**BcDNA:RE57454 GEO12560p1, Drosophila melanogaster [Q8MT42]**

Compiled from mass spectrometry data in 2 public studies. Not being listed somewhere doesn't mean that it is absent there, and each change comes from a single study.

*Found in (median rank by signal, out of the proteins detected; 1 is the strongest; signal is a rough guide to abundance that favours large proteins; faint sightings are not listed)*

• midgut | #620 of 2400 (1 study)

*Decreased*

• dissected guts of adult male Drosophila melanogaster | P. entomophila infection (6 h) vs uninfected | 2.4x (n=5)
• dissected guts of adult male Drosophila melanogaster | P. entomophila infection (16 h) vs uninfected | 3.9x (n=5)
• dissected guts of adult female Drosophila melanogaster | P. entomophila infection (16 h) vs uninfected | 6.3x (n=5)
• midguts of w1118 Drosophila melanogaster animals | 0 h RPF vs -4 h RPF | 3.3x (n=4)